== WNK lysine deficient protein kinase 1 (WNK1), Cavia porcellus ==

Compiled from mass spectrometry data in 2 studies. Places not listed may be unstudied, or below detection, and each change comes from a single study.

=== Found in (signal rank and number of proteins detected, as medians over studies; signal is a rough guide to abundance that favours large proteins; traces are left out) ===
• choroid  #1500 of 6700 (1 study)
• sclera  #1500 of 6100 (1 study)
• retina  #2600 of 6600 (1 study)

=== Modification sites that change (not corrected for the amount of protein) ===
• S180 phosphorylation (XP_023422327.1): aortic constriction plus isoproterenol heart failure vs sham control [left ventricle free wall of guinea pig hearts]: 1.3× higher (n=4)